# Polar metabolites in human intrahepatic cholangiocarcinoma ICC21 cells under DMSO control

Patient-derived ICC21 intrahepatic cholangiocarcinoma cells were treated with DMSO vehicle for 24 hours as the untreated reference in an FGFR inhibitor study. Polar metabolites were extracted in cold methanol and measured by hydrophilic-interaction liquid chromatography–mass spectrometry. The panel is targeted and covers central carbon, amino acid and nucleotide metabolism.

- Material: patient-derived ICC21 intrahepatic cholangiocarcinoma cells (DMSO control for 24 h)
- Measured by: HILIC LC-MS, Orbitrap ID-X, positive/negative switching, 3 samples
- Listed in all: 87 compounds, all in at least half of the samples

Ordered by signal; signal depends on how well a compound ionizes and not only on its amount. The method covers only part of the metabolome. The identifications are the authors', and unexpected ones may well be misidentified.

1. Glutamic acid
2. Proline
3. Phenylalanine
4. Lactic acid
5. Glutamine
6. CAR 2:0
7. Isoleucine
8. Arginine
9. Dihydrouracil
10. Creatine
11. Leucine
12. Methionine
13. Aspartic acid
14. Glutathione disulfide
15. Malic acid
16. Inositol
17. Glutathione
18. Tryptophan
19. Pantothenic acid
20. Citric acid or Isocitric acid
21. Asparagine
22. 3-Aminoisobutanoic acid
23. Phosphocreatine
24. Lysine
25. Valine
26. ATP
27. Histidine
28. UDP-N-acetylglucosamine
29. Serine
30. NAD+
31. Alanine
32. 2-Oxoglutaric acid
33. Fumaric acid
34. UDP-glucose
35. Succinic acid
36. ADP
37. beta-Alanine
38. UTP
39. N-Acetylneuraminic acid
40. Xanthine
41. Fructose 1,6-bisphosphate
42. UDP
43. Tyrosine
44. Citrulline
45. Itaconic acid
46. Threonine
47. Pyruvic acid
48. Adenosine
49. 3-Phosphoglyceric acid
50. Aconitic acid
51. UMP
52. Glycine
53. CTP
54. Ornithine
55. Uracil
56. AMP
57. GTP
58. N-Acetylglucosamine 1-phosphate
59. dGDP
60. IMP
61. Hexose phosphate
62. Glyceraldehyde 3-phosphate or Dihydroxyacetone phosphate
63. Glycerol
64. Cytosine
65. Mevalonic acid
66. 6-Phosphogluconic acid
67. CMP
68. Nicotinic acid
69. dGTP
70. Phosphoenolpyruvic acid
71. dCMP
72. dGMP
73. Thymine
74. Glyoxylic acid
75. Guanosine
76. Pentose phosphate
77. Phenylpyruvic acid
78. dTTP
79. GMP
80. Glucosamine 6-phosphate
81. NADP+
82. Cystine
83. Glucose
84. Glucuronic acid
85. dATP
86. Sedoheptulose 7-phosphate  detected in 2 of 3
87. dTMP

Free amino acids lead the list, with glutamate, proline and glutamine near the top, alongside lactate and acetylcarnitine (CAR 2:0). Ion intensities depend on how readily each compound ionizes, so the order is not a strict ranking of molar amounts.